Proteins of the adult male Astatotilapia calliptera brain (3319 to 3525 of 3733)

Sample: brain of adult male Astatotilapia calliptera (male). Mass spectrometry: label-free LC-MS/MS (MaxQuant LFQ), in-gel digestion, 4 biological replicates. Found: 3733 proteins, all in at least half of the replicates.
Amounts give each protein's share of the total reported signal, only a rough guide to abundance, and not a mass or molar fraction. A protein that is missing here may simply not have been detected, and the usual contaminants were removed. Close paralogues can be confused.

3319. cullin 2 (cul2) [ENSACLP00000017637.1]	8.1 ppm
3320. ENSACLP00000013993.1	8.1 ppm, found in 2 of 4
3321. kinesin family binding protein (kifbp) [ENSACLP00000012104.1]	8.1 ppm
3322. protein kinase C iota (prkci) [ENSACLP00000016620.1]	8.1 ppm, found in 3 of 4
3323. alpha tocopherol transfer protei (ttpal) [ENSACLP00000024815.1]	8.1 ppm, found in 3 of 4
3324. NOP58 ribonucleoprotein homolo (nop58) [ENSACLP00000036883.1]	8.1 ppm, found in 2 of 4
3325. roundabout guidance receptor (robo1) [ENSACLP00000003795.1]	8 ppm, found in 2 of 4
3326. prosaposin receptor GPR37L1 (gpr37l1a) [ENSACLP00000006290.1]	8 ppm, found in 2 of 4
3327. growth arrest specific 7 (GAS7) [ENSACLP00000035500.1]	8 ppm, found in 3 of 4
3328. ER membrane protein complex subu (emc8) [ENSACLP00000009746.1]	8 ppm, found in 3 of 4
3329. oxysterol binding protein li (OSBPL1A) [ENSACLP00000032669.1]	8 ppm
3330. semaphorin 4D (SEMA4D) [ENSACLP00000009942.1]	7.9 ppm, found in 2 of 4
3331. kirre like nephrin family ad (KIRREL3) [ENSACLP00000001656.1]	7.9 ppm
3332. protein LCHN-like (DENND11) [ENSACLP00000011978.1]	7.9 ppm, found in 2 of 4
3333. glypican 2 (gpc2) [ENSACLP00000006063.1]	7.9 ppm, found in 2 of 4
3334. metabotropic glutamate recepto (grm5a) [ENSACLP00000002545.1]	7.9 ppm, found in 2 of 4
3335. unc-45 myosin chaperone A (unc45a) [ENSACLP00000041332.1]	7.9 ppm, found in 3 of 4
3336. BMP/retinoic acid inducible (brinp2) [ENSACLP00000005880.1]	7.9 ppm
3337. myosin regulatory light chain (MYL12B) [ENSACLP00000003068.1]	7.9 ppm, found in 2 of 4
3338. oligodendrocyte-myelin glycoprot (omga) [ENSACLP00000011425.1]	7.9 ppm, found in 2 of 4
3339. alpha-L-fucosidase 1 (fuca1.2) [ENSACLP00000005192.1]	7.8 ppm, found in 3 of 4
3340. family with sequence simila (fam172a) [ENSACLP00000009312.1]	7.8 ppm, found in 2 of 4
3341. neuronal pentraxin-1-like (nptx1l) [ENSACLP00000012414.1]	7.8 ppm, found in 2 of 4
3342. WD repeat domain 18 (wdr18) [ENSACLP00000028978.1]	7.8 ppm, found in 2 of 4
3343. mitogen-activated protein kina (map4k4) [ENSACLP00000028182.1]	7.8 ppm, found in 2 of 4
3344. transforming growth factor, (tgfbrap1) [ENSACLP00000035225.1]	7.8 ppm, found in 2 of 4
3345. protein unc-119 homolog B-like (ENSACLP00000016436.1)	7.8 ppm, found in 3 of 4
3346. tetratricopeptide repeat domain (ttc38) [ENSACLP00000010085.1]	7.8 ppm, found in 2 of 4
3347. RAB3 GTPase activating prote (rab3gap1) [ENSACLP00000037370.1]	7.8 ppm, found in 2 of 4
3348. zinc finger and BTB domain (zbtb8os) [ENSACLP00000006032.1]	7.8 ppm
3349. dynein, axonemal, heavy chain 2 (dnah2) [ENSACLP00000028475.1]	7.8 ppm, found in 2 of 4
3350. trafficking protein particle (trappc10) [ENSACLP00000031398.1]	7.7 ppm, found in 3 of 4
3351. 60S acidic ribosomal protein P2- (rplp2) [ENSACLP00000033337.1]	7.7 ppm, found in 2 of 4
3352. ENSACLP00000020378.1	7.7 ppm, found in 2 of 4
3353. pleiotrophin-like (ptn) [ENSACLP00000028066.1]	7.6 ppm, found in 2 of 4
3354. vinculin a (vcla) [ENSACLP00000009083.1]	7.6 ppm
3355. ubiquitin specific peptidase 3 (usp39) [ENSACLP00000036344.1]	7.6 ppm, found in 3 of 4
3356. TRAF-type zinc finger domain (trafd1) [ENSACLP00000035602.1]	7.6 ppm, found in 2 of 4
3357. protein FAM49B-like (fam49ba) [ENSACLP00000034263.1]	7.6 ppm
3358. selenoprotein T, 1a (selenot1a) [ENSACLP00000039955.1]	7.6 ppm, found in 2 of 4
3359. vacuole membrane protein 1 (vmp1) [ENSACLP00000004316.1]	7.6 ppm, found in 3 of 4
3360. mitochondrial ribosomal prote (mrpl9) [ENSACLP00000016000.1]	7.6 ppm, found in 3 of 4
3361. signal recognition particle 68 (srp68) [ENSACLP00000004785.1]	7.5 ppm, found in 2 of 4
3362. F-box protein 21 (fbxo21) [ENSACLP00000033735.1]	7.5 ppm
3363. ribosomal protein S29 (rps29) [ENSACLP00000001280.1]	7.5 ppm, found in 2 of 4
3364. eukaryotic translation initiat (eif2b4) [ENSACLP00000017843.1]	7.5 ppm, found in 2 of 4
3365. 60S ribosomal protein L36a (rpl36a) [ENSACLP00000003197.1]	7.5 ppm, found in 3 of 4
3366. interferon induced protein 35 (ifi35) [ENSACLP00000033660.1]	7.5 ppm, found in 3 of 4
3367. cationic amino acid transpo (slc7a3a) [ENSACLP00000013886.1]	7.5 ppm, found in 2 of 4
3368. galectin-8-like (lgals8a) [ENSACLP00000021010.1]	7.4 ppm, found in 3 of 4
3369. osteoclast stimulating factor (ostf1) [ENSACLP00000019748.1]	7.4 ppm, found in 3 of 4
3370. RNA (guanine-7-) methyltransfe (rnmt) [ENSACLP00000009040.1]	7.4 ppm, found in 2 of 4
3371. spartin-like (spartb) [ENSACLP00000037458.1]	7.4 ppm, found in 2 of 4
3372. dixin-A-like (dixdc1a) [ENSACLP00000011655.1]	7.3 ppm, found in 3 of 4
3373. ENSACLP00000006869.1	7.3 ppm, found in 2 of 4
3374. carbonic anhydrase-related prot (ca10b) [ENSACLP00000007329.1]	7.3 ppm, found in 3 of 4
3375. SH3 domain containing kinase (sh3kbp1) [ENSACLP00000013169.1]	7.3 ppm
3376. pelota mRNA surveillance and rib (pelo) [ENSACLP00000015137.1]	7.2 ppm
3377. nucleoporin 133 (nup133) [ENSACLP00000024103.1]	7.2 ppm, found in 3 of 4
3378. ENSACLP00000030246.1	7.2 ppm, found in 3 of 4
3379. integrin subunit beta 1 (itgb1a) [ENSACLP00000016909.1]	7.2 ppm
3380. oxysterol binding protein l (osbpl11) [ENSACLP00000015146.1]	7.2 ppm, found in 2 of 4
3381. transmembrane BAX inhibitor motif (tegt) [ENSACLP00000023820.1]	7.1 ppm, found in 2 of 4
3382. phosphopantothenoylcysteine synt (ppcs) [ENSACLP00000022387.1]	7.1 ppm, found in 2 of 4
3383. aph-1 homolog A, gamma-secretase (aph1b) [ENSACLP00000013804.1]	7.1 ppm, found in 3 of 4
3384. ELAV like RNA binding protein (elavl2) [ENSACLP00000004067.1]	7.1 ppm, found in 2 of 4
3385. protein DEK-like (dek) [ENSACLP00000022671.1]	7 ppm
3386. Na(+)/H(+) exchange regulat (SLC9A3R1) [ENSACLP00000036727.1]	6.9 ppm, found in 2 of 4
3387. nucleotide binding protein like (nubpl) [ENSACLP00000012318.1]	6.9 ppm, found in 2 of 4
3388. ENSACLP00000017206.1	6.9 ppm, found in 3 of 4
3389. LIM domain containing 2 (limd2) [ENSACLP00000037055.1]	6.9 ppm, found in 2 of 4
3390. NADH:ubiquinone oxidoreducta (ndufa3) [ENSACLP00000031107.1]	6.9 ppm, found in 2 of 4
3391. annexin A2 (anxa2b) [ENSACLP00000037061.1]	6.9 ppm, found in 2 of 4
3392. ras-related protein rab7 (rab7a) [ENSACLP00000027744.1]	6.9 ppm, found in 2 of 4
3393. protein tyrosine phosphatase (ptpn6) [ENSACLP00000036108.1]	6.9 ppm, found in 3 of 4
3394. STIP1 homology and U box-contai (stub1) [ENSACLP00000016363.1]	6.8 ppm, found in 2 of 4
3395. TIAM Rac1 associated GEF 1b (tiam1b) [ENSACLP00000036646.1]	6.8 ppm, found in 2 of 4
3396. nucleolar and coiled-body phos (nolc1) [ENSACLP00000038546.1]	6.8 ppm, found in 3 of 4
3397. complement component 1, r subco (c1r) [ENSACLP00000035912.1]	6.8 ppm, found in 3 of 4
3398. prenylcysteine oxidase 1 (pcyox1) [ENSACLP00000027093.1]	6.8 ppm
3399. centrosomal protein 170 (ENSACLP00000034730.1)	6.8 ppm, found in 2 of 4
3400. complexin 3 (cplx3b) [ENSACLP00000027506.1]	6.8 ppm, found in 2 of 4
3401. RAS protein activator like 1 (RASAL1) [ENSACLP00000019265.1]	6.8 ppm, found in 2 of 4
3402. family with sequence similar (fam234b) [ENSACLP00000024561.1]	6.7 ppm, found in 2 of 4
3403. family with sequence similarit (fam210b) [ENSACLP00000028535.1]	6.7 ppm
3404. RNA polymerase II subunit B (polr2b) [ENSACLP00000027443.1]	6.7 ppm, found in 2 of 4
3405. putative methyltransferas (zgc:162396) [ENSACLP00000010108.1]	6.7 ppm, found in 3 of 4
3406. NAD(P) transhydrogenase, mitocho (nnt2) [ENSACLP00000024816.1]	6.7 ppm, found in 2 of 4
3407. RAB interacting factor (rabif) [ENSACLP00000005943.1]	6.7 ppm, found in 2 of 4
3408. G protein-coupled receptor 108 (gpr108) [ENSACLP00000009014.1]	6.6 ppm, found in 2 of 4
3409. CD36 molecule (cd36) [ENSACLP00000028358.1]	6.6 ppm, found in 3 of 4
3410. threonine--tRNA ligase, cytoplasmic-like (ENSACLP00000029908.1)	6.6 ppm, found in 2 of 4
3411. lysophospholipase 1 (lypla1) [ENSACLP00000004080.1]	6.6 ppm, found in 3 of 4
3412. enolase superfamily member 1 (enosf1) [ENSACLP00000001724.1]	6.6 ppm, found in 2 of 4
3413. ras-specific guanine nucleot (RASGRF1) [ENSACLP00000019866.1]	6.6 ppm, found in 2 of 4
3414. BUB3 mitotic checkpoint protein (bub3) [ENSACLP00000006066.1]	6.6 ppm, found in 3 of 4
3415. signal peptidase complex subun (spcs1) [ENSACLP00000010747.1]	6.6 ppm, found in 2 of 4
3416. DnaJ heat shock protein family (Hsp40) member B (ENSACLP00000026588.1)	6.6 ppm, found in 2 of 4
3417. BCL2 associated athanogene 5 (bag5) [ENSACLP00000015767.1]	6.5 ppm, found in 2 of 4
3418. cytokine receptor like factor 3 (crlf3) [ENSACLP00000028991.1]	6.5 ppm, found in 2 of 4
3419. protein S100-P-like (s100a10b) [ENSACLP00000028184.1]	6.4 ppm, found in 3 of 4
3420. endoplasmic reticulum aminopep (erap2) [ENSACLP00000004194.1]	6.4 ppm, found in 2 of 4
3421. nuclear transport factor 2-like (ENSACLP00000022202.1)	6.4 ppm, found in 2 of 4
3422. coagulation factor III, tissue fact (f3a) [ENSACLP00000008867.1]	6.4 ppm, found in 2 of 4
3423. EH domain containing 2 (EHD2) [ENSACLP00000031992.1]	6.3 ppm
3424. nucleolysin TIA-1-like (ENSACLP00000003425.1)	6.3 ppm, found in 2 of 4
3425. X-prolyl aminopeptidase 2 (xpnpep2) [ENSACLP00000001512.1]	6.3 ppm, found in 2 of 4
3426. ADP-ribosylation factor-like (arl8bb) [ENSACLP00000032263.1]	6.2 ppm, found in 3 of 4
3427. dedicator of cytokinesis 4b (dock4b) [ENSACLP00000004237.1]	6.2 ppm, found in 2 of 4
3428. calcium voltage-gated channe (cacng2a) [ENSACLP00000011723.1]	6.2 ppm, found in 2 of 4
3429. ras-related protein Rab-11B-li (rab11ba) [ENSACLP00000007973.1]	6.2 ppm, found in 2 of 4
3430. protein SSUH2 homolog (ENSACLP00000005486.1)	6.2 ppm, found in 2 of 4
3431. GTPase IMAP family member 4-like (ENSACLP00000000993.1)	6.2 ppm, found in 2 of 4
3432. RNA polymerase II subunit A (polr2a) [ENSACLP00000009948.1]	6.2 ppm, found in 2 of 4
3433. uncharacterized LOC113025077 (ENSACLP00000000269.1)	6.2 ppm, found in 2 of 4
3434. signal transducing adaptor mole (stam2) [ENSACLP00000029570.1]	6.1 ppm, found in 2 of 4
3435. dynactin subunit 6-like (ENSACLP00000004440.1)	6.1 ppm, found in 2 of 4
3436. stearoyl-CoA desaturase (delta-9 (scd) [ENSACLP00000007264.1]	6.1 ppm, found in 3 of 4
3437. acid phosphatase 2, lysosomal (acp2) [ENSACLP00000040112.1]	6.1 ppm, found in 2 of 4
3438. calmodulin-regulated spectri (CAMSAP3) [ENSACLP00000009128.1]	6.1 ppm, found in 2 of 4
3439. TGF-beta activated kinase 1/MAP (tab1) [ENSACLP00000011698.1]	6.1 ppm, found in 2 of 4
3440. glycine decarboxylase (gldc) [ENSACLP00000029148.1]	6.1 ppm, found in 3 of 4
3441. protein HID1-like (HID1) [ENSACLP00000037333.1]	6.1 ppm, found in 2 of 4
3442. integrin subunit alpha 1 (itga1) [ENSACLP00000002491.1]	6.1 ppm, found in 3 of 4
3443. leucine zipper protein 1 (luzp1) [ENSACLP00000022440.1]	6 ppm, found in 2 of 4
3444. transportin 3 (tnpo3) [ENSACLP00000008221.1]	6 ppm, found in 3 of 4
3445. N-acetyltransferase 14 (putat (nat14) [ENSACLP00000033411.1]	6 ppm, found in 2 of 4
3446. cleavage stimulation factor, 3 (cstf2) [ENSACLP00000001101.1]	6 ppm, found in 2 of 4
3447. ENSACLP00000030544.1	5.9 ppm, found in 2 of 4
3448. canopy FGF signaling regulator (cnpy3) [ENSACLP00000022015.1]	5.9 ppm, found in 2 of 4
3449. syntaxin 18 (stx18) [ENSACLP00000015597.1]	5.9 ppm, found in 3 of 4
3450. occludin-like (si:ch73-61d6.3) [ENSACLP00000017343.1]	5.8 ppm, found in 2 of 4
3451. trafficking protein particle (trappc2l) [ENSACLP00000037144.1]	5.8 ppm, found in 2 of 4
3452. decapping mRNA 1A (dcp1a) [ENSACLP00000030930.1]	5.8 ppm, found in 2 of 4
3453. metallophosphoesterase MPPED2 (mpped2a) [ENSACLP00000001822.1]	5.8 ppm, found in 2 of 4
3454. epithelial cell adhesion molecu (epcam) [ENSACLP00000024080.1]	5.7 ppm, found in 2 of 4
3455. ankyrin repeat domain 44 (ankrd44) [ENSACLP00000034650.1]	5.7 ppm, found in 3 of 4
3456. discs large homolog 1-like protein (ENSACLP00000040043.1)	5.7 ppm, found in 2 of 4
3457. adenosine deaminase RNA specifi (adar) [ENSACLP00000028711.1]	5.7 ppm, found in 2 of 4
3458. plasma membrane calcium-tra (atp2b3b) [ENSACLP00000008526.1]	5.7 ppm, found in 2 of 4
3459. glutamate receptor interactin (grip1) [ENSACLP00000016574.1]	5.7 ppm, found in 2 of 4
3460. ENSACLP00000022838.1	5.7 ppm, found in 2 of 4
3461. leucine rich repeat containing (lrrc40) [ENSACLP00000030342.1]	5.7 ppm, found in 2 of 4
3462. laminin subunit beta-1-like (lamb1b) [ENSACLP00000022747.1]	5.7 ppm, found in 2 of 4
3463. death-associated pr (si:dkey-240h12.4) [ENSACLP00000023042.1]	5.7 ppm, found in 2 of 4
3464. cholesterol 24-hydroxylase-like (ENSACLP00000036695.1)	5.7 ppm, found in 2 of 4
3465. copine-8 (CPNE8) [ENSACLP00000008131.1]	5.7 ppm, found in 2 of 4
3466. late endosomal/lysosomal ad (lamtor5) [ENSACLP00000002598.1]	5.6 ppm, found in 2 of 4
3467. protein phosphatase 1 regula (ppp1r14aa) [ENSACLP00000004985.1]	5.6 ppm, found in 2 of 4
3468. NEDD4 like E3 ubiquitin prote (nedd4l) [ENSACLP00000007395.1]	5.6 ppm
3469. golgi SNAP receptor complex membe (gosr2) [ENSACLP00000006160.1]	5.6 ppm, found in 2 of 4
3470. olfactomedin 1 (OLFM1) [ENSACLP00000040971.1]	5.6 ppm, found in 2 of 4
3471. parvalbumin alpha-like (pvalb4) [ENSACLP00000041556.1]	5.6 ppm, found in 3 of 4
3472. myosin, light chain 9b, regulatory (ENSACLP00000014549.1)	5.6 ppm, found in 2 of 4
3473. E3 SUMO-protein ligase RanBP2 (RANBP2) [ENSACLP00000030295.1]	5.6 ppm
3474. actinin alpha 3 (actn3b) [ENSACLP00000021286.1]	5.6 ppm, found in 2 of 4
3475. microtubule associated protein (map1sa) [ENSACLP00000029518.1]	5.6 ppm
3476. pleckstrin and Sec7 domain con (psda) [ENSACLP00000005132.1]	5.5 ppm, found in 2 of 4
3477. striatin, calmodulin binding p (strn4) [ENSACLP00000026279.1]	5.5 ppm, found in 2 of 4
3478. tripartite motif-containing prote (ftr82) [ENSACLP00000036992.1]	5.5 ppm, found in 3 of 4
3479. GTP binding protein 1 (gtpbp1) [ENSACLP00000004831.1]	5.5 ppm, found in 2 of 4
3480. thromboxane-A synthase-like (tbxas1) [ENSACLP00000008126.1]	5.5 ppm, found in 2 of 4
3481. glucose-6-phosphate isomerase-l (gpib) [ENSACLP00000026409.1]	5.5 ppm, found in 2 of 4
3482. RAD21 cohesin complex compon (rad21a) [ENSACLP00000028144.1]	5.5 ppm, found in 2 of 4
3483. angiotensin I converting enzyme (ace) [ENSACLP00000019852.1]	5.5 ppm, found in 3 of 4
3484. serum paraoxonase/arylesterase 2-like (ENSACLP00000001841.1)	5.4 ppm, found in 2 of 4
3485. optineurin (optn) [ENSACLP00000006660.1]	5.4 ppm, found in 2 of 4
3486. protein tyrosine phosphatase no (ptpn5) [ENSACLP00000004546.1]	5.4 ppm, found in 2 of 4
3487. CSC1-like protein 2 (TMEM63B) [ENSACLP00000005196.1]	5.4 ppm
3488. alg11 [ENSACLP00000022032.1]	5.4 ppm, found in 2 of 4
3489. RAB3A interacting protein (rab3ip) [ENSACLP00000018822.1]	5.4 ppm, found in 2 of 4
3490. signal transducer and activat (stat4) [ENSACLP00000002899.1]	5.4 ppm, found in 2 of 4
3491. cadherin-10-like (CDH6) [ENSACLP00000017826.1]	5.3 ppm, found in 2 of 4
3492. alkaline phosphatase, biomineraliz (alpl) [ENSACLP00000003154.1]	5.3 ppm, found in 2 of 4
3493. itln3 [ENSACLP00000023845.1]	5.3 ppm, found in 2 of 4
3494. nucleotide binding protein 2 (nubp2) [ENSACLP00000015441.1]	5.3 ppm, found in 2 of 4
3495. ENSACLP00000034937.1	5.3 ppm, found in 2 of 4
3496. reactive oxygen species modula (romo1) [ENSACLP00000012043.1]	5.3 ppm, found in 2 of 4
3497. hydroxymethylbilane synthase (hmbsb) [ENSACLP00000026998.1]	5.3 ppm, found in 3 of 4
3498. nucleoporin 62 (NUP62) [ENSACLP00000014284.1]	5.2 ppm, found in 2 of 4
3499. poly(A) binding protein inter (paip1) [ENSACLP00000013807.1]	5.2 ppm, found in 2 of 4
3500. protein LSM14 homolog A-like (lsm14aa) [ENSACLP00000031817.1]	5.2 ppm, found in 2 of 4
3501. ring finger protein 7 (rnf7) [ENSACLP00000010300.1]	5.2 ppm, found in 2 of 4
3502. cadherin-related family member 5-like (ENSACLP00000008838.1)	5.2 ppm, found in 2 of 4
3503. ATP synthase mitochondrial F1 c (atpaf1) [ENSACLP00000034280.1]	5.2 ppm, found in 2 of 4
3504. pinin, desmosome associated prot (pnn) [ENSACLP00000036109.1]	5.2 ppm, found in 3 of 4
3505. WASH complex subunit 4 (washc4) [ENSACLP00000006117.1]	5.2 ppm, found in 3 of 4
3506. membrane magnesium transporter (mmgt1) [ENSACLP00000034448.1]	5.1 ppm, found in 2 of 4
3507. WD repeat domain 82 (wdr82) [ENSACLP00000021479.1]	5.1 ppm, found in 2 of 4
3508. phosphatidylinosit (si:ch211-200p22.4) [ENSACLP00000033571.1]	5.1 ppm, found in 2 of 4
3509. FAU ubiquitin like and ribosomal (faua) [ENSACLP00000000511.1]	5.1 ppm, found in 2 of 4
3510. coiled-coil domain containing 4 (ccdc47) [ENSACLP00000036591.1]	5.1 ppm, found in 2 of 4
3511. chloride intracellular channel (clic2) [ENSACLP00000001900.1]	5.1 ppm, found in 3 of 4
3512. retinoic acid induced 14 (rai14) [ENSACLP00000028514.1]	5.1 ppm, found in 2 of 4
3513. cullin-associated and neddylatio (cand2) [ENSACLP00000024519.1]	5.1 ppm, found in 2 of 4
3514. ENSACLP00000010654.1	5.1 ppm, found in 2 of 4
3515. RAP2B, member of RAS oncogene (rap2b) [ENSACLP00000021288.1]	5.1 ppm, found in 2 of 4
3516. CTP synthase 1-like (ctps1b) [ENSACLP00000041163.1]	5 ppm, found in 2 of 4
3517. sterol 26-hydroxylase, mitoc (cyp27a7) [ENSACLP00000004414.1]	5 ppm, found in 3 of 4
3518. PRA1 family protein 3-like (praf2) [ENSACLP00000005302.1]	5 ppm, found in 2 of 4
3519. si:ch73-147o17.1 [ENSACLP00000015787.1]	5 ppm, found in 2 of 4
3520. VPS9 domain containing 1 (vps9d1) [ENSACLP00000000770.1]	5 ppm, found in 2 of 4
3521. CDC42 effector protein 4 (cdc42ep4b) [ENSACLP00000039414.1]	5 ppm, found in 2 of 4
3522. rho guanine nucleotide excha (ARHGEF2) [ENSACLP00000025461.1]	5 ppm, found in 2 of 4
3523. transforming growth factor be (tbrg4) [ENSACLP00000009566.1]	5 ppm, found in 2 of 4
3524. pancreatic alpha-amylase-like (ENSACLP00000013463.1)	5 ppm, found in 2 of 4
3525. A-kinase anchoring protein 7 (ENSACLP00000011259.1)	5 ppm, found in 2 of 4